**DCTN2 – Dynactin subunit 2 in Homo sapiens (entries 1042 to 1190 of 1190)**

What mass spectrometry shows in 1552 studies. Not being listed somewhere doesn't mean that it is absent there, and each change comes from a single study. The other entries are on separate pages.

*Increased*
- day 43 vs day 0 of differentiation, in human cerebral organoids derived from stem cells: 1.5-fold (n=4)
- day 70 vs day 0 of differentiation, in human cerebral organoids derived from stem cells: 1.7-fold (n=4)
- day 120 vs day 0 of differentiation, in human cerebral organoids derived from stem cells: 1.6-fold (n=4)
- cortical organoids (IDMA medium) vs undifferentiated iPSCs, in 10-week cortical organoids differentiated from human induced pluripotent stem cells vs human induced pluripotent stem cells (UCLiOO017-A-1 line): 4.4-fold (n=3)
- cortical organoids (BrainPhys medium) vs undifferentiated iPSCs, in 10-week cortical organoids differentiated from human induced pluripotent stem cells vs human induced pluripotent stem cells (UCLiOO017-A-1 line): 2.1-fold (n=3)
- 14 days of differentiation (PBS) vs undifferentiated, in human neural stem cells differentiated in culture for 14 days vs human neural stem cells in culture: 1.8-fold (n=3)
- gefitinib-resistant HCC827/GR vs parental HCC827, in human HCC827 lung adenocarcinoma cells: 1.9-fold (n=3)
- Httex1 72Q vs Httex1 16Q, in urea-soluble insoluble fraction of human HEK293 cells transfected with huntingtin exon 1 constructs: 2.9-fold (n=3)
- day 12 of hepatogenic differentiation vs day 0 undifferentiated, in human induced pluripotent stem cells undergoing hepatogenic differentiation: 1.7-fold (n=4)
- day 20 of HC3X differentiation vs day 0 undifferentiated, in human induced pluripotent stem cells undergoing hepatogenic differentiation: 1.8-fold (n=4)
- Ngn2-induced neurons (18 days) vs hiPSCs, in human hiPSC-derived Ngn2-induced neurons vs human hiPSCs: 1.7-fold (n=2)
- differentiation time point 10 vs time point 1, in human iPSC-derived NGN2-induced glutamatergic neurons: 2.6-fold (n=2)
- day 2 vs day 0 of neuronal differentiation, in H9 human embryonic stem cells differentiating into induced neurons by NGN2 induction: 1.5-fold (n=2)
- day 4 vs day 0 of neuronal differentiation, in H9 human embryonic stem cells differentiating into induced neurons by NGN2 induction: 1.5-fold (n=2)
- day 6 vs day 0 of neuronal differentiation, in H9 human embryonic stem cells differentiating into induced neurons by NGN2 induction: 1.8-fold (n=2)
- day 8 vs day 0 of neuronal differentiation, in H9 human embryonic stem cells differentiating into induced neurons by NGN2 induction: 2.1-fold (n=2); this study has 2 more such comparisons
- 9 days of differentiation vs undifferentiated iPSCs, in human iPSC-derived NGN2-induced glial-free excitatory neurons (igNeurons) differentiated from iPSCs: 4-fold (n=3)
- day 40 neurons vs undifferentiated iPSCs, in human iPSC-derived NGN2-induced glial-free excitatory neurons (igNeurons) differentiated from iPSCs: 3.9-fold (n=3)
- day 7 of neuronal induction vs undifferentiated iPSCs, in human iPSC-derived cells carrying doxycycline-inducible NGN2, cultured feeder-free: 3.2-fold (n=3)
- day 14 of neuronal induction vs undifferentiated iPSCs, in human iPSC-derived cells carrying doxycycline-inducible NGN2, cultured feeder-free: 2.3-fold (n=3)
- Crohn's disease vs healthy control, in intestinal biopsies (ileum or colon) from newly diagnosed, treatment-naive patients and healthy controls: 1.7-fold (n=67)
- iPSC-derived endothelial cells (day 21) vs undifferentiated iPSCs, in human iPSC-derived endothelial cells vs human induced pluripotent stem cells: 2.3-fold (n=3)
- day 17 of differentiation vs day 0, in human induced pluripotent stem cells differentiated into keratinocytes in culture: 2.1-fold (n=5)
- day 3 of neuronal differentiation vs undifferentiated iPSCs, in human KOLF2.1J iPSCs differentiated into neurons in culture: 1.9-fold (n=5)
- day 7 of neuronal differentiation vs undifferentiated iPSCs, in human KOLF2.1J iPSCs differentiated into neurons in culture: 2.7-fold (n=5)
- day 10 of neuronal differentiation vs undifferentiated iPSCs, in human KOLF2.1J iPSCs differentiated into neurons in culture: 3.4-fold (n=5)
- day 14 of neuronal differentiation vs undifferentiated iPSCs, in human KOLF2.1J iPSCs differentiated into neurons in culture: 3-fold (n=5); this study has 2 more such comparisons
- day 3 vs day 0 of doxycycline-induced NGN3 differentiation, in human NGN3-inducible iPSC-derived neurons (NGN3m line) differentiated in culture: 1.8-fold (n=3)
- day 5 vs day 0 of doxycycline-induced NGN3 differentiation, in human NGN3-inducible iPSC-derived neurons (NGN3m line) differentiated in culture: 3.6-fold (n=3)
- day 5 vs day 3 of doxycycline-induced NGN3 differentiation, in human NGN3-inducible iPSC-derived neurons (NGN3m line) differentiated in culture: 1.9-fold (n=3)
- day 4 of differentiation vs day 0 iPSCs, in human Ff-I01 iPSCs differentiated into hepatocyte-like cells in 2D culture: 1.3-fold (n=2)
- polyomavirus BK nephropathy vs stable graft function control, in formalin-fixed paraffin-embedded kidney transplant biopsies from patients: 7.3-fold (n=5, technical repeats)
- day 15 of differentiation vs day 0, wild type, in human LUHMES cells differentiated towards neurons in culture: 2.9-fold (n=3)
- M1 macrophages vs monocytes, in monocyte-derived myeloid cells from healthy human blood donors vs monocytes from healthy human blood donors: 1.8-fold (n=3)
- TGF-β1 (10 days) vs untreated, in human MCF10A cells: 1.4-fold (n=2)
- palbociclib (7 days) vs DMSO, in serum-containing medium, in human MDA-MB-231 breast cancer cells: 1.4-fold (n=2)
- palbociclib (7 days) vs DMSO, in serum-free culture medium of human MDA-MB-231 breast cancer cells: 1.6-fold (n=3)
- neural progenitor cells vs pluripotent stem cells, in neural progenitor cells differentiated from human induced pluripotent stem cells vs human induced pluripotent stem cells: 3.3-fold (n=6)
- 3D neurosphere culture vs 2D monolayer culture, in iPSC-derived neural stem cells from human donors: 1.3-fold (n=5)
- day 21 neural stem cells vs day 0 iPSCs, in 3D neural stem cell spheroids derived from human SBAD2 iPSCs by neural induction vs human SBAD2 induced pluripotent stem cells: 1.9-fold (n=5)
- day 8 vs day 0 of neuronal induction, 2D culture, in human ReNcell neural stem cells differentiated into neurons: 1.4-fold (n=2)
- day 18 vs day 0 of neuronal induction, 2D culture, in human ReNcell neural stem cells differentiated into neurons: 1.4-fold (n=2)
- palbociclib alone (enlarged) vs palbociclib plus Torin1 for 6 days, in human RPE1 cells arrested in G1 with palbociclib: 1.3-fold (n=3)
- 10 µM TBBPS vs DMSO (8 days), in in vitro differentiated human SGBS adipocytes: 1.8-fold (n=4)
- 8 days vs 0 min of differentiation, in human pluripotent stem cells differentiating into cerebral organoids: 1.3-fold (n=4)

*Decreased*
- 22Rv1 prostate cancer cells vs benign RWPE-1 cells, both in MEM, in human 22Rv1 prostate cancer cells vs human RWPE-1 benign prostate epithelial cells: 1.8-fold (n=3)
- actinomycin D + nutlin-3a vs untreated, in human A549 lung carcinoma cells (lysate): 2.4-fold (n=3)
- EBV infection (7 days) vs uninfected, in primary B cells isolated from human peripheral blood and cultured: 1.3-fold (n=3)
- EBV infection (14 days) vs uninfected, in primary B cells isolated from human peripheral blood and cultured: 1.3-fold (n=3)
- adipogenic differentiation (14 days) vs undifferentiated, in human bone marrow-derived mesenchymal stromal cells expanded in culture: 2.3-fold (n=5)
- development group (neonates and infants) vs children and adults, in brain microvessels isolated from post-mortem human cortex: 1.7-fold (n=10)
- colon tumour vs non-tumour mucosa, in extracellular vesicles isolated from the interstitium of human colon tissue: 2.6-fold (n=10)
- conversion into adipocyte-like cells vs non-converted fibroblasts, in normal human dermal fibroblasts cultured in vitro: 2.2-fold (n=6)
- neoplastic parenchyma vs histologically healthy acinar parenchyma, in microdissected parenchymal regions of pancreas from pancreatic ductal adenocarcinoma patients: 3.7-fold (n=9)
- V8 protease (24 h) vs vehicle control, in culture medium of human HaCaT keratinocytes: 2.3-fold (n=5)
- POMGNT1 knockout vs wild type, in human HEK293T cells: 1.5-fold (n=5)
- MG132 vs DMSO in cysteine-free medium, in human HEK293T cells: 1.5-fold (n=4)
- narciclasine (24 h) vs DMSO, in human HMC3 microglial cells: 1.6-fold (n=3)
- iPSC 201B7 vs parental dermal fibroblasts, in human induced pluripotent stem cells 201B7 vs human dermal fibroblasts HDF1388 in culture: 2.6-fold (n=3)
- aneurysm tissue without thrombus vs control aorta, in infrarenal abdominal aorta tissue from human adults: 1.8-fold (n=5)
- LNCaP prostate cancer cells vs benign RWPE-1 cells, both in MEM, in human LNCaP prostate cancer cells vs human RWPE-1 benign prostate epithelial cells: 2-fold (n=3)
- co-culture with neural progenitor cells vs spheroids alone, in human MCF-7 breast cancer cells FACS-sorted from 3D spheroids: 2.1-fold (n=4)
- 500 nM brequinar (7 days) vs DMSO, in human PaTu-8902 pancreatic cancer cells: 1.5-fold (n=3)
- 2 days after wounding vs 1 day after wounding, in full-thickness skin biopsies from leg wounds of healthy older adults: 1.3-fold (n=14)
- 500 nM decitabine vs untreated, in human SKOV3-IP1 ovarian cancer cells: 1.6-fold (n=3)
- periprosthetic joint infection vs non-infectious arthroplasty failure, in sonicate fluid from arthroplasty components removed at revision surgery from people: 1.9-fold (n=24)
- Semliki Forest virus infection vs mock, in human THP-1 cells: 1.5-fold (n=4)

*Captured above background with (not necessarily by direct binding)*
- ARNTL pull-down vs IgG, enzalutamide-resistant 42D cells, in RIME pull-downs from human 42D enzalutamide-resistant prostate cancer cells: 11-fold (n=4)
- IL-23alpha co-IP vs empty vector, both UV-irradiated, in co-immunoprecipitates from transfected human cells: 3.7-fold (n=3)
- APEX-KCNK3 pull-down vs YFP or empty-vector control, in streptavidin pull-downs of biotinylated proteins from human cells expressing APEX constructs: quantified only in APEX-KCNK3 (n=3)
- biotin labeling vs no biotin, both after bafilomycin A1 pretreatment, in streptavidin pull-downs from human cells expressing miniTurbo-OPTN-GFP: 5.8-fold (n=4)
- anti-Protrudin immunoprecipitation vs no-antibody control, in immunoprecipitates from DSP-crosslinked human HCT116 cells: 3.2-fold (n=3)
- 10 µM P4:30 probe vs DMSO without probe, in streptavidin pull-downs of probe-labeled proteins from HEK293 cell lysate: 3.3-fold (n=4, technical repeats)
- hydroxylamine-treated (S-palmitoylated protein enrichment) vs no hydroxylamine control, in acyl-biotin exchange streptavidin pull-downs from human HEK293 cells: 21-fold (n=4)
- anti-TOMM20 antibody vs control IgG, in antibody-guided proximity-labeling pull-downs from human HEK293T cells: 4.7-fold (n=3)
- APEX2-SEC24A vs APEX2 alone, in TECPR2 mutant cells, in human 293T cells expressing APEX2 alone or APEX2-tagged ER exit site components: quantified only in MUT SEC24A (n=4)
- APEX2-HspB2 with equimolar HspB3 vs APEX2-NLS control, in streptavidin pull-downs of biotinylated proteins from human HEK293T cells: 3.5-fold (n=2)
- wild-type ZFP36L1-APEX2 pull-down vs GFP-APEX2 control, in streptavidin pull-downs of APEX2-labelled proteins from human HEK293T cells expressing APEX2 fusion constructs: 2.9-fold (n=3)
- Flag-p62 pull-down vs empty vector pull-down, in anti-Flag pull-downs from human HEK293T cells: 18-fold (n=3)
- AKAP2 pull-down vs empty vector pull-down, in Strep-Tactin pull-downs from human HEK293T cells: quantified only in AKAP2 bait (n=3)
- SunTag-tagged PFN1 C71G vs untagged PFN1 C71G, in streptavidin pull-downs from methanol-fixed human HEK293T cells expressing profilin 1 variants, labelled in trans with antibody-APEX2: 2.8-fold (n=3)
- SunTag-tagged PFN1 M114T vs untagged PFN1 M114T, in streptavidin pull-downs from methanol-fixed human HEK293T cells expressing profilin 1 variants, labelled in trans with antibody-APEX2: 2.9-fold (n=3)
- SunTag-tagged PFN1 G118V vs untagged PFN1 G118V, in streptavidin pull-downs from methanol-fixed human HEK293T cells expressing profilin 1 variants, labelled in trans with antibody-APEX2: 3.1-fold (n=3)
- N3pSof probe (200 µM) vs DMSO, in probe-labelled protein enrichments from human HEK293T cells: 2.1-fold (n=4)
- ARNTL pull-down vs IgG, cells in FBS, in RIME pull-downs from human LNCaP prostate cancer cells: 9.8-fold (n=4)
- ARNTL pull-down vs IgG, cells treated with enzalutamide for 48 h, in RIME pull-downs from human LNCaP prostate cancer cells: 10-fold (n=4)
- IFNAR1-TurboID vs Lyn11-GFP-TurboID, both with IFN-α2 for 60 min, in streptavidin pull-downs of biotinylated proteins from human MRC-5/hTERT lung fibroblasts expressing TurboID fusions: quantified only in IFNAR1 60 min (n=3)
- BirA-KINDLIN3 vs wild type, both with biotin, in streptavidin pull-downs from human NB4 promyelocytic leukemia cells differentiated with ATRA for 7 days: quantified only in BirA-KINDLIN3 + biotin (n=3)
- BirA-KINDLIN3 vs wild type, both without added biotin, in streptavidin pull-downs from human NB4 promyelocytic leukemia cells differentiated with ATRA for 7 days: 2.1-fold (n=3)
- OB-b3 probe (1 µM) vs null probe (20 µM), in biotin-azide Neutravidin pull-downs of photo-crosslinked probe-labelled proteins from human SJSA-1 cells: 2.2-fold (n=4)
- OP-1 probe (10 µM) vs null probe (20 µM), in biotin-azide Neutravidin pull-downs of photo-crosslinked probe-labelled proteins from human SJSA-1 cells: 2.1-fold (n=4)
- PP-2 probe (5 µM) vs null probe (20 µM), in biotin-azide Neutravidin pull-downs of photo-crosslinked probe-labelled proteins from human SJSA-1 cells: 2.9-fold (n=4)
- probe PP-2 vs parent compound without probe, in biotin-neutravidin enrichments of photo-crosslinked, clicked proteins from human SJSA-1 osteosarcoma cells: 2.2-fold (n=4)

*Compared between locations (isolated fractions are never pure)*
- embryonal carcinoma cells vs foreskin fibroblasts, in Homo sapiens: 2.8-fold lower (n=3)
- anion exchange early peak vs protein extract, in guanidine-HCl extracts of thoracic aortic aneurysm tissue from patients: 2.7-fold higher (n=3)
- heparin cation exchange peak vs protein extract, in guanidine-HCl extracts of thoracic aortic aneurysm tissue from patients: 54-fold lower (n=4)
- cancer-associated fibroblasts vs cancer cell lines, in Homo sapiens: 2-fold higher (n=3)
- nucleus vs cytosol, resting cells, in Homo sapiens CD4+ T cells: 3.3-fold lower (n=3)
- membrane/organelle fraction vs cytosol, resting cells, in Homo sapiens CD4+ T cells: 2.8-fold lower (n=3)
- isolated cerebral vessels vs bulk cortical tissue, in cortical brain tissue of healthy adult humans: 2.5-fold lower (n=4)
- DCX-YFP high vs DCX-YFP negative cells, time point 1, in FACS-sorted cells from human cerebral organoids carrying a DCX-YFP reporter: 1.9-fold higher (n=3)
- DCX-YFP positive vs negative cells, time point 2, in FACS-sorted cells from human cerebral organoids carrying a DCX-YFP reporter: 2.7-fold higher (n=3)
- nucleus vs cytoplasm in mock-infected cells, in Homo sapiens cultured cells: 6-fold lower (n=4)
- embryonic stem cells vs foreskin fibroblasts, in Homo sapiens: 2.4-fold lower (n=3)
- fibroblasts vs embryonic stem cells, in Homo sapiens: 1.8-fold higher (n=3)
- fibroblasts vs iPSCs, in Homo sapiens: 2.2-fold higher (n=3)
- foreskin fibroblasts vs H9 embryonic stem cells, in Homo sapiens: 1.7-fold higher (n=3)
- foreskin fibroblasts vs HS980 embryonic stem cells, in Homo sapiens: 1.7-fold higher (n=3)
- nuclear vs cytoplasmic fraction, mock-infected, in Homo sapiens foreskin fibroblasts: 3.5-fold lower (n=3)
- nuclear fraction vs cytoplasmic fraction, in Homo sapiens HEK293F cells: 1.8-fold lower (n=4)
- hepatic stellate cells vs hepatocytes, in Homo sapiens: 3-fold higher (n=3)
- HepG2 cells vs PH5CH hepatocytes, in Homo sapiens: 3.1-fold lower (n=3)
- HT-29 cells vs iPSCs, in Homo sapiens: 1.7-fold higher (n=3)
- HUVECs vs iPSCs, in Homo sapiens: 2.4-fold higher (n=3)
- neurites vs somata, wild-type ZNF804A, in Homo sapiens iPSC-derived cortical neurons: 1.7-fold higher (n=5)
- 100,000 g pellet vs 10,000 g pellet, in extracellular vesicles from conditioned medium of human Jurkat cells: 1.9-fold lower (n=3)
- liver sinusoidal endothelial cells vs hepatocytes, in Homo sapiens: 2.1-fold higher (n=3)
- blood vessels vs alveoli, in laser-microdissected formalin-fixed paraffin-embedded lung sections from people with idiopathic pulmonary fibrosis: 2.5-fold lower (n=3)
- MoVes vs small EVs, in extracellular vesicles from human MDA-MB-231 breast cancer cells: 2.4-fold higher (n=3)
- nucleus vs whole cell input, in human neural stem cells: 2-fold lower (n=4)
- nucleus vs cytosol, in human neural stem cells: 2.5-fold lower (n=4)
- hSYN1::dTomato+ neurons vs SOX2::EGFP+ progenitors at day 40, in Homo sapiens: 1.3-fold higher (n=3)
- hSYN1::dTomato+ neurons vs SOX2::EGFP+ progenitors at day 60, in Homo sapiens: 1.4-fold higher (n=3)
- hSYN1::dTomato+ neurons vs SOX2::EGFP+ progenitors at day 120, in Homo sapiens: 1.3-fold higher (n=3)
- PC3 vs 22RV1 cells, both vehicle controls in full medium, in Homo sapiens: 2-fold lower (n=2)
- RKO cells vs iPSCs, in Homo sapiens: 1.4-fold higher (n=3)
- extruded nanovesicles vs whole cell lysate, in Homo sapiens trophectoderm stem cells: 45-fold lower (n=5)
- whole adipose tissue vs stromal vascular fraction, in Homo sapiens: 1.8-fold higher (n=7)

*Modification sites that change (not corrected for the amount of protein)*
- K102 acetylation (Q13561): HDAC3 knockout with catalytically inactive HDAC3 vs wild type, in human HAP1 cells: 1.6-fold lower (n=3)
- K217 acetylation (Q13561): HDAC3 knockout with catalytically inactive HDAC3 vs wild type, in human HAP1 cells: 2-fold lower (n=3)
- K295 acetylation (Q13561): HDAC3 knockout with catalytically inactive HDAC3 vs wild type, in human HAP1 cells: 1.5-fold lower (n=3)
- S320 phosphorylation (Q13561): DYRK1A(WT)-SFB overexpression vs parental, in human RPE-1 retinal pigment epithelial cells: 3.2-fold higher (n=4)
- S320 phosphorylation (Q13561): kinase-dead DYRK1A(K188R)-SFB vs wild-type DYRK1A-SFB overexpression, in human RPE-1 retinal pigment epithelial cells: 2.2-fold lower (n=4)
- S70 phosphorylation (Q13561): USP7 inhibitor (2 h) vs untreated, in human retinal pigment epithelial cells: 4.1-fold lower (n=3)
- S70 phosphorylation (Q13561): USP7 inhibitor (4 h) vs untreated, in human retinal pigment epithelial cells: 3.9-fold lower (n=2)
- S70 phosphorylation (Q13561): okadaic acid vs untreated, in human retinal pigment epithelial cells: 1.7-fold lower (n=3)
- S83 phosphorylation (Q13561): CRP-XL (10 µg/ml, 5 min) vs resting, in washed blood platelets from healthy adult volunteers: 1.5-fold higher (n=5)
- S83 phosphorylation (Q13561): okadaic acid vs untreated, in human retinal pigment epithelial cells: 1.7-fold higher (n=3)
- S83 phosphorylation (Q13561): additional 10% serum (10 min) vs untreated, in human SU-DHL-4 cells: 3.8-fold higher (n=4)
- T198 phosphorylation (Q13561): 10% serum (10 min) vs untreated, in human BT-474 cells: 1.8-fold lower (n=4)
- T198 phosphorylation (Q13561): 10% serum (10 min) vs untreated, in human cardiac myocytes (HCM) in culture: 2-fold lower (n=4)
- T198 phosphorylation (Q13561): calcium ionophore-derived EVs (30 min) vs PBS, in human HMEC-1 microvascular endothelial cells: 1.6-fold lower (n=3)
- T198 phosphorylation (Q13561): 10% serum (10 min) vs untreated, in human ML-1 cells: 2.1-fold lower (n=4)
- T198 phosphorylation (Q13561): 2 µM rosiglitazone vs solvent control, in differentiated human SGBS adipocytes at day 12: 1.8-fold higher (n=4)
- Y313 tyrosine phosphorylation (Q13561): 3-IB-PP1 (120 min) vs DMSO, in human TMD8 B-cell lymphoma cells expressing analog-sensitive CSK-T266G: 1.6-fold lower (n=2)
- Y313 tyrosine phosphorylation (Q13561): CSK inhibitor (15 min) vs DMSO, in human TMD8 B-cell lymphoma cells: 1.5-fold lower (n=3)
- Y313 tyrosine phosphorylation (Q13561): CSK inhibitor (120 min) vs DMSO, in human TMD8 B-cell lymphoma cells: 1.5-fold lower (n=3)
- Y6 phosphorylation (Q13561): regorafenib, selumetinib, vemurafenib and GDC-0994 combination vs vehicle, in human SW620 colorectal carcinoma cells: 1.6-fold lower (n=2)
- Y86 phosphorylation (Q13561): regorafenib, selumetinib, vemurafenib and GDC-0994 combination vs vehicle, in human SW620 colorectal carcinoma cells: 1.8-fold higher (n=2)